# UBE2G1 – Ubiquitin-conjugating enzyme E2 G1 in Homo sapiens [P62253] (entries 1 to 261 of 522)

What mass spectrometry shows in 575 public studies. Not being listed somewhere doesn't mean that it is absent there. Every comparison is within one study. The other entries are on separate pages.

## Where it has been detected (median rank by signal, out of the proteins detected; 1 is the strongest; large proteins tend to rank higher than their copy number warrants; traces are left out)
2-cell embryo — #830 of 6100 (1 study)
ChiPS4 cells — #680 of 3900 (1 study)
germinal vesicle oocytes — #1000 of 6000 (1 study)
HCC1937 cells — #850 of 4100 (1 study)
pluripotent stem cells — #1000 of 5600 (1 study)
dorsal subventricular zone — #440 of 770 (1 study)
striatum — #470 of 840 (1 study)
subplate — #470 of 830 (1 study)
Ramos cells — #1200 of 5500 (4 studies, 1200 to 1500)
trophectoderm-like cells — #1600 of 8600 (1 study)
HMEC-1 cells — #980 of 3300 (1 study)
OV81.2 cells — #1400 of 7200 (1 study)
lateral ganglionic eminence — #480 of 770 (1 study)
cerebellar white matter — #520 of 890 (1 study)
BeWo b30 cells — #1100 of 4000 (1 study)
type 2 skeletal muscle fibers — #770 of 1900 (1 study)
medial ganglionic eminence — #500 of 760 (1 study)
H1299 cells — #1600 of 7300 (3 studies, 1200 to 4000)
blastocyst — #1400 of 5800 (1 study)
skin organoid epidermis — #1600 of 7100 (1 study)
mesenchymal stem cells — #1500 of 6300 (1 study)
MDA-MB-415 cells — #1300 of 4000 (1 study)
AMO-1 cells — #1500 of 5300 (1 study)
AC16 cells — #1700 of 6500 (2 studies, 1500 to 1900)
hepatic progenitor cells — #1200 of 3400 (1 study)
K029A cells — #1700 of 6300 (1 study)
Huh-7 Lunet cells — #1100 of 2700 (1 study)
SupT1 cells — #1000 of 2300 (1 study)
SeAx cells — #1300 of 3500 (1 study)
induced pluripotent stem cells — #1900 of 7800 (13 studies, middle half 1200 to 2700)
T-ALL cells — #2000 of 7500 (1 study)
embryonic stem cells — #2000 of 7200 (5 studies, 1100 to 2800)
double-positive cells — #1800 of 5800 (1 study)
A2780 cells — #1800 of 6100 (4 studies, 1200 to 2400)
type 1 skeletal muscle fibers — #1000 of 1900 (1 study)
hESC-derived organoids — #2000 of 7200 (1 study)
naive pluripotent stem cells — #1600 of 4300 (1 study)
dental pulp stem cells — #1600 of 4400 (1 study)
ACH-3P cells — #1200 of 2600 (1 study)
SEM cells — #2200 of 8100 (1 study)
stem cell-derived cerebral organoids — #1800 of 5600 (1 study)
tumor interstitial fluid — #1200 of 2200 (1 study)
lymphoma cell lines — #2400 of 9100 (1 study)
myocardium — #1900 of 6000 (1 study)
MM.1S cells — #2000 of 6100 (6 studies, 1500 to 3500)
iPS cells — #1600 of 3800 (4 studies, 1200 to 2600)
HMy2.C1R cells — #2200 of 7700 (1 study)
bone marrow plasma cells — #1800 of 4900 (2 studies, 1500 to 2100)
telencephalic organoids — #2000 of 5900 (1 study)
RERF-LC-KJ cells — #1500 of 3300 (1 study)
OVCAR-8 cells — #2100 of 6300 (2 studies, 1600 to 2500)
HMC3 cells — #2300 of 8100 (2 studies, 1800 to 2800)
neurons — #2000 of 5800 (1 study)
HGEK-16 gingival keratinocytes (Homo sapiens with Aggregatibacter aphrophilus with Aggregatibacter actinomycetemcomitans) — #1500 of 3300 (1 study)
iPSC-derived myoblasts — #2000 of 5700 (1 study)
HGEK-16 gingival keratinocytes (Homo sapiens with Aggregatibacter aphrophilus) — #1500 of 3300 (1 study)
aortic smooth muscle cells — #1900 of 5300 (1 study)
MOLT-4 cells — #2100 of 6100 (1 study)
bone marrow reticulocytes — #1100 of 1700 (1 study)
2102Ep cells — #1500 of 3200 (1 study)
skeletal muscle — #1400 of 2700 (6 studies, 860 to 2200)
pancreatic cancer cells — #2300 of 7000 (2 studies, 1500 to 3100)
leukemic stem/progenitor cells — #2400 of 7800 (1 study)
NT2 cells — #2100 of 6100 (2 studies, 1100 to 3100)
stratum corneum — #1600 of 3500 (1 study)
endothelial colony forming cells — #2500 of 8300 (1 study)
HGEK-16 gingival keratinocytes — #1500 of 3100 (1 study)
H460 cells — #2300 of 6500 (1 study)
pancreatic stellate cells — #1800 of 4200 (1 study)
EBC-1 cells — #2400 of 7100 (1 study)
NB1 cells — #2600 of 8300 (2 studies, 2400 to 2800)
HGEK-16 gingival keratinocytes (Homo sapiens with Aggregatibacter actinomycetemcomitans) — #1600 of 3300 (1 study)
HFFF2 cells (Homo sapiens with Human betaherpesvirus 5) — #2400 of 6800 (1 study)
JeKo-1 cells — #2100 of 5500 (1 study)
trophoblast stem cells — #2100 of 5200 (2 studies, 1300 to 2900)
HEK293 Flp-In cells — #2700 of 8400 (1 study)
intestine — #1500 of 2600 (1 study)
hepatocyte-like cells — #1700 of 3300 (1 study)
SNU-C5 cells (Homo sapiens with Escherichia coli) — #2800 of 9100 (1 study)
UM-UC-3 cells — #2100 of 5200 (1 study)
SK-N-BE(2)-C cells — #2000 of 4700 (1 study)
soleus muscle — #2000 of 4700 (2 studies, 1700 to 2400)
mobilized peripheral blood CD34+ cells — #2700 of 8300 (1 study)
neural progenitor cells — #2500 of 7300 (3 studies, 2500 to 2800)
MO3.13 cells — #1700 of 3200 (1 study)
imBMEP-A cells — #1800 of 3500 (1 study)
microglia — #2600 of 7200 (1 study)
stem cell-derived islets — #2100 of 4700 (1 study)
AsPC-1 cells — #2500 of 6700 (1 study)
OPM-2 cells — #2700 of 8100 (1 study)
A549 cells — #2500 of 6900 (19 studies, middle half 2200 to 3000)
Panc-1 cells — #2500 of 6600 (5 studies, 1500 to 2800)
head and neck squamous cell carcinoma tumor — #2900 of 9200 (1 study)
Jurkat cells — #2500 of 6500 (14 studies, middle half 1600 to 3100)
brain endothelial cells — #2800 of 8500 (1 study)
kidney endothelial cells — #2900 of 8500 (1 study)
SD-1 cells — #2400 of 5700 (1 study)
blood outgrowth endothelial cells — #2800 of 8300 (1 study)
A549-ACE2 cells (Homo sapiens with Severe acute respiratory syndrome-related coronavirus) — #2400 of 5700 (1 study)
SNU-C5 cells — #2800 of 8000 (1 study)
bronchial epithelial cells — #1900 of 3600 (2 studies, 1100 to 2600)
iPSC-derived neurons — #2600 of 6900 (5 studies, 790 to 3800)
lung endothelial cells — #2900 of 8500 (1 study)
cerebral cortex — #2000 of 3800 (2 studies, 490 to 3400)
MIA PaCa-2 cells — #2500 of 6100 (7 studies, 1400 to 4100)
H9 embryonic stem cells — #2100 of 4600 (1 study)
K562 cells — #2600 of 6900 (17 studies, middle half 2300 to 3700)
Flp-In 293 cells — #2800 of 7700 (1 study)
lung tumor — #2600 of 6800 (2 studies, 1500 to 3800)
DLD-1 cells — #3000 of 8900 (3 studies, 2000 to 3200)
neuroblastoma cells — #2000 of 3800 (1 study)
A549 cells (Homo sapiens with Influenza A virus) — #2700 of 7100 (4 studies, 2200 to 5100)
Hep3B2.1-7 cells — #2600 of 6600 (1 study)
SaOS-2 cells — #2700 of 7000 (1 study)
neutrophils — #2300 of 5000 (1 study)
LM3 cells — #2400 of 5300 (1 study)
pancreatic cancer cell lines — #1900 of 3500 (1 study)
OCI-AML2 cells — #2400 of 5200 (2 studies, 1900 to 2800)
cardiac endothelial cells — #3000 of 8400 (1 study)
tonsil — #2300 of 5000 (1 study)
MOLM-13 cells — #2900 of 7600 (2 studies, 2300 to 3500)
iPSC-derived cardiomyocytes — #2700 of 6500 (3 studies, 1900 to 3100)
OCI-AML5 cells — #2500 of 5900 (1 study)
HT-1080 cells — #2300 of 5000 (3 studies, 2000 to 5000)
HEK293T cells — #2400 of 5500 (29 studies, middle half 2200 to 3200)
oral squamous cell carcinoma — #2200 of 4600 (1 study)
LUHMES cells — #2300 of 4700 (2 studies, 2200 to 2300)
prostate cancer cells — #3300 of 9600 (1 study)
coronary artery endothelial cells — #2300 of 4800 (1 study)
A-498 cells — #2900 of 7400 (1 study)
LP-1 cells — #3000 of 8100 (1 study)
lentoid bodies — #3100 of 8700 (1 study)
BT-474 cells — #3000 of 8000 (2 studies)
MUTZ-3 cells — #2200 of 4200 (1 study)
RKO cells — #2600 of 5900 (3 studies, 1900 to 3800)
organotypic epidermis — #2800 of 6700 (1 study)
IGROV1 cells — #2500 of 5200 (1 study)
dermal microvascular endothelial cells — #2800 of 6700 (2 studies, 2500 to 3100)
NALM-6 cells — #3100 of 8100 (1 study)
A549-ACE2 cells (Homo sapiens with Severe acute respiratory syndrome coronavirus 2) — #2600 of 5700 (3 studies, 2400 to 3900)
urothelial cells (Homo sapiens with BK polyomavirus) — #3000 of 7500 (1 study)
liver endothelial cells — #3200 of 8400 (1 study)
Huh7 xenograft tumor (Homo sapiens with Mus musculus) — #2300 of 4400 (1 study)
heart left ventricle — #2900 of 6800 (2 studies, 2700 to 3000)
NCI-H1650 cells — #2000 of 3300 (1 study)
thymus — #1900 of 3100 (1 study)
epidermis of skin equivalent — #2100 of 3700 (1 study)
HEK293 cells — #2900 of 6900 (31 studies, middle half 2200 to 3800)
HUVEC — #3000 of 7500 (4 studies, 2600 to 3200)
cerebral organoids — #2900 of 6800 (5 studies, 2400 to 3900)
SW620 cells — #2900 of 6800 (3 studies, 2300 to 3200)
U1 cells (Homo sapiens with Human immunodeficiency virus 1) — #2800 of 6400 (1 study)
JSQ-3 cells — #2000 of 3300 (1 study)
HT-29 cells — #3400 of 9100 (3 studies, 3000 to 5400)
renal proximal tubular epithelial cells (Homo sapiens with BK polyomavirus) — #3100 of 7500 (1 study)
HFFF2 cells — #2900 of 6700 (1 study)
Burkitt lymphoma tumor — #2500 of 4900 (1 study)
WM239A cells — #3000 of 7200 (1 study)
aortic endothelial cells — #2800 of 6100 (2 studies, 2400 to 3100)
bronchial epithelial cells (Homo sapiens with Severe acute respiratory syndrome-related coronavirus) — #2600 of 5400 (1 study)
MV4-11 cells — #2800 of 6000 (5 studies, 1800 to 3000)
GP2d cells — #2800 of 6200 (1 study)
low-density neutrophils — #2000 of 3200 (1 study)
A549-ACE2 cells — #2700 of 5700 (3 studies, 2500 to 3800)
cultured adipocytes — #2800 of 6000 (1 study)
kidney organoids — #2200 of 3800 (2 studies, 2100 to 2400)
DU145 cells — #2900 of 6200 (2 studies, 1700 to 4000)
skin — #2700 of 5400 (1 study)
HCT116 cells — #2800 of 6100 (20 studies, middle half 2300 to 3600)
BT-20 cells — #2800 of 6000 (2 studies, 840 to 4800)
EOL-1 cells — #2800 of 5900 (1 study)
A1847 cells — #2400 of 4400 (1 study)
A431/CCKBR cells — #2200 of 3500 (1 study)
urothelial cells — #3200 of 7500 (1 study)
BLM cells — #3200 of 7700 (1 study)
renal proximal tubular epithelial cells — #3200 of 7500 (1 study)
SH-SY5Y cells — #3400 of 8600 (8 studies, middle half 3200 to 4300)
Hs 578T cells — #2700 of 5500 (1 study)
glioblastoma cells — #3100 of 7200 (3 studies, 1700 to 3400)
bronchial epithelial cells (Homo sapiens with Severe acute respiratory syndrome coronavirus 2) — #2700 of 5400 (1 study)
RPE1 cells — #2700 of 5100 (2 studies, 2300 to 3000)
iPSC-derived astrocytes (Homo sapiens with JC polyomavirus) — #3200 of 7600 (1 study)
jejunal enteroids — #3000 of 6700 (1 study)
MCF10A cells — #3400 of 8400 (2 studies, 3100 to 3700)
iPSC-derived midbrain progenitor cells — #3000 of 6700 (1 study)
HAP1 cells — #3100 of 7100 (8 studies, middle half 2200 to 3400)
U-937 cells — #2900 of 5800 (5 studies, 1900 to 3700)
umbilical vein endothelial cells — #2900 of 5900 (2 studies, 2600 to 3200)
22Rv1 cells — #2900 of 5800 (4 studies, 1900 to 2900)
T-REx-293 cells — #3200 of 7100 (2 studies, 3000 to 3300)
activated CD4+ T cells — #2200 of 3400 (1 study)
THP-1 macrophages — #3200 of 7100 (1 study)
MDA-MB-231 cells — #3200 of 7000 (9 studies, middle half 2800 to 5100)
lung microvascular endothelial cells — #2600 of 4600 (1 study)
brain organoids (Homo sapiens with Oropouche virus) — #2700 of 5200 (1 study)
iPSC-derived endothelial cells — #3100 of 6700 (1 study)
DAOY cells — #2900 of 5900 (2 studies, 2500 to 3400)
low-grade serous ovarian cancer cells — #2200 of 3400 (1 study)
MCF7-TR cells — #2100 of 3100 (1 study)
KURAMOCHI cells — #2700 of 5100 (1 study)
A549 cells (Homo sapiens with Simian adenovirus Y25 with Severe acute respiratory syndrome coronavirus 2) — #3100 of 6400 (1 study)
NCI-H1975 cells — #3400 of 7900 (1 study)
SW480 cells — #3500 of 8200 (4 studies, 1700 to 4100)
iPSC-derived neuronal cells — #3400 of 7600 (1 study)
T24 cells — #3400 of 7700 (2 studies, 3200 to 3500)
memory T cells — #2900 of 5500 (1 study)
NCI-H929 cells — #3600 of 8500 (1 study)
OCI-Ly1 cells — #3400 of 7900 (1 study)
colon cancer cells — #3000 of 6100 (1 study)
jejunal enterocytes — #3000 of 6200 (1 study)
HUVEC-CS cells — #3000 of 5900 (1 study)
ES-2 cells — #2700 of 4800 (1 study)
TEX cells — #3200 of 6800 (1 study)
MCF-7 cells — #3200 of 6700 (18 studies, middle half 2400 to 4200)
AML cells — #3000 of 5800 (4 studies, 1500 to 3700)
peripheral blood mononuclear cells — #3100 of 6300 (3 studies, 2900 to 3300)
iPSC-derived midbrain dopaminergic neurons — #3200 of 6800 (2 studies)
A549 cells (Homo sapiens with Influenza B virus) — #2900 of 5300 (1 study)
granulosa cells — #2700 of 4600 (1 study)
HaCaT cells — #3600 of 8400 (3 studies, 3000 to 4800)
lymphoblastoid cells — #2400 of 3600 (2 studies, 1700 to 3000)
left ventricle — #3000 of 5600 (4 studies, 2600 to 3800)
SK-N-BE(2) cells — #3200 of 6600 (2 studies, 3000 to 3400)
OECM-1 cells — #3200 of 6700 (1 study)
NT2-D1 cells — #2800 of 4800 (1 study)
brain microvascular endothelial cells — #3200 of 6500 (2 studies, 3100 to 3400)
Huh7 cells — #3500 of 7600 (7 studies, 1400 to 5200)
naive T cells — #2900 of 5400 (1 study)
Kasumi-1 cells — #2900 of 5200 (2 studies, 2400 to 3300)
colon — #2800 of 4800 (3 studies, 2700 to 3500)
embryoid bodies — #3400 of 7200 (1 study)
skin fibroblasts — #2900 of 5100 (4 studies, 2200 to 5900)
neural stem cells — #3700 of 8400 (2 studies, 2700 to 4700)
HFFF-TERT fibroblasts (Homo sapiens with human cytomegalovirus) — #3500 of 7300 (1 study)
HFFF-TERT fibroblasts (Homo sapiens with Human betaherpesvirus 5) — #3600 of 7800 (1 study)
cholangiocytes — #3500 of 7500 (1 study)
NB4 cells — #3100 of 6000 (1 study)
H441 cells — #3600 of 7700 (2 studies, 2200 to 5000)
interventricular septum — #3000 of 5400 (1 study)
iPSC-derived microglia — #3300 of 6500 (1 study)
lung — #4100 of 9800 (2 studies, 3300 to 4800)
kidney — #3300 of 6400 (1 study)
T47D cells — #2900 of 4800 (4 studies, 520 to 4100)
OKF6/TERT1 cells — #2700 of 4100 (1 study)
astrocytes (Homo sapiens with Severe acute respiratory syndrome coronavirus 2) — #3100 of 5600 (1 study)
COR-L24 cells — #3800 of 8500 (1 study)
gastric cancer cell lines — #3600 of 7500 (1 study)
SNU-423 cells — #3400 of 6600 (1 study)
U2OS cells — #3500 of 7000 (8 studies, middle half 3100 to 4000)
JHOC-5 cells — #3000 of 5100 (1 study)
iPSC-derived retinal pigment epithelium — #3700 of 7600 (1 study)
MEL202 R625G-DEG cells — #3700 of 7900 (1 study)
breast — #3600 of 7300 (1 study)
SET-2 cells — #3200 of 5900 (1 study)
SK-N-BE(2) cells (Homo sapiens with Human alphaherpesvirus 3) — #3200 of 5600 (1 study)
JJN-3 cells — #3900 of 8400 (1 study)
LNCaP cells — #3400 of 6600 (3 studies, 2500 to 3500)
blood neutrophils — #2700 of 4000 (1 study)
UT-7 cells — #3200 of 5900 (1 study)
THP-1 macrophages (Homo sapiens with Vaccinia virus) — #3600 of 7200 (1 study)
HK-2 cells (Homo sapiens with Severe acute respiratory syndrome coronavirus 2) — #2800 of 4300 (1 study)